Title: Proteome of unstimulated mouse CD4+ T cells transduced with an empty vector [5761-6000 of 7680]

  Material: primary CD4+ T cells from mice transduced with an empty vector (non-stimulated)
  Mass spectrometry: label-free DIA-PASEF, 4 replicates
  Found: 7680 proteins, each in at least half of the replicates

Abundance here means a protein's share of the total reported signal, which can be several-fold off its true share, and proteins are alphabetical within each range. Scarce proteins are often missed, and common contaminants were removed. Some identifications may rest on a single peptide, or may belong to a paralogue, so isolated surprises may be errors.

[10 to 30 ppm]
0610012G03Rik; 4930523C07Rik; Abcc4; Abcd4; Acad12; Adam9; Adss1; Ago1; Ahdc1; Alg12; Alkbh4; Amy2a5/Amy1; Ankrd27.
Anks1a; Aplf; Arhgap26; Atp13a3; Bag5; Baiap2; Bap1; Bcl9l; Bloc1s3; Bloc1s4; C7; Camk1d; Cbx6.
Ccdc117; Ccr4; Cdk10; Cdk5rap1; Cenpf; Cenpk; Cenpt; Cep120; Cep135; Cep20; Chd7; Ckap4; Cldnd1.
Coa5; Col18a1; Col6a3; Crbn; Creg1; Dalrd3; Dapp1; Dcaf11; Ddx28; Dennd6a; Dhx57; Dis3l; Dop1b.
Dph6; Dtnbp1; Ebag9; Edem3; Efemp1; Entpd1; Epc1; Erlec1; Esco1; Exd2; F13b; F8a1; Fads2.
Fam185a; Fam3a; Fanca; Fars2; Fastkd5; Fbxo45; Fcsk; Fig4; Fzr1; Galnt3; Gan; Gatad1; Gfi1.
Gfod1; Gid4; Gm10778; Gm4951; Gpbp1; Gramd1b; Gse1; Gtf3a; Gtpbp10; Gzma; Hdac4; Hdac5; Heg1.
Hif1an; Hmgcr; Hps6; Igfbp4; Il12rb1; Il17ra; Ino80e; Inpp4a; Ip6k1; Izumo1r; Kctd12; Kctd18; Kctd5.
Kdm1b; Kidins220; Klc2; Kmt5c; Kxd1; L3mbtl2; Laptm5; Lgals7; Lmbrd1; Lpcat4; Lrrc8a; Lrrc8d; Ltb.
Map3k7; Mapkap1; Mcur1; Mettl4; Mfn1; Mib2; Mis18a; Mlycd; Mon1a; Msantd2; mt-Nd3; Mterf4; Mtfr2.
Mthfsd; Mtm1; Mtmr2; Mvk; Mysm1; Neil1; Nek1; Nfx1; Nid1; Nopchap1; Notch2; Nudt15; Odf2.
Otud5; Paxx; Pdzd11; Pex13; Phactr4; Pik3c2a; Pik3cg; Pik3ip1; Pklr; Pknox1; Pkp1; Ppm1d; Pptc7.
Prr11; Ptdss1; Pten; Pygm; Uncharacterized protein C15orf39 homolog (Q3TEI4); UPF0711 protein C18orf21 homolog (Q5XFZ0); Qrsl1; Rapgef1; Relch; Resf1; Rfx7; Rhoc; Ripk2.
Rmi2; Rpp40; Rpusd3; Sacs; Sass6; Scin; Sco1; Sft2d3; Sh3bp2; Sidt1; Sin3b; Sla2; Slamf7.
Slc20a1; Slc30a6; Smim26; Smpd2; Smyd2; Sntb1; Snx18; Spc24; Spns1; Srebf2; Ssh2; Stx16; Taf1d.
Taf3; Taok2; Tbck; Tbrg1; Tefm; Telo2; Ticrr; Tmed8; Tmem120a; Tmub1; Tnfsf11; Tom1; Trim11.
Trim35; Trip10; Tspyl1; Tube1; Tyw3; Tyw5; Ubn2; Uchl1; Ugcg; Unc93b1; Uqcc1; Usp28; Vps41.
Wdr59; Whr1; Wrap53; Yars; Yeats2; Zbtb33; Zcchc4; Zdhhc18; Zfand1; Zfp180; Zfp407; Zfp41; Zftraf1.
Zkscan1; Znf280d; Znf451; Znf48; Zscan26; Zzz3.